== CASP2 (Caspase 2) in Chlorocebus sabaeus ==

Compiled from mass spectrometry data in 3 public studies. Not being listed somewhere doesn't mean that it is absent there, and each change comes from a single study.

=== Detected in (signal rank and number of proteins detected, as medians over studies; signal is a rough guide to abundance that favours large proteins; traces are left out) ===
  Vero E6 cells (Chlorocebus sabaeus with Severe acute respiratory syndrome coronavirus 2): #2600 of 4300 (1 study)
  COS-7 cells: #4200 of 7900 (1 study)
  Vero E6 cells: #3800 of 6100 (1 study)

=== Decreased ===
  Vero E6 African green monkey kidney cells; SARS-CoV-2 infection (24 h) vs mock: 1.4-fold (n=3)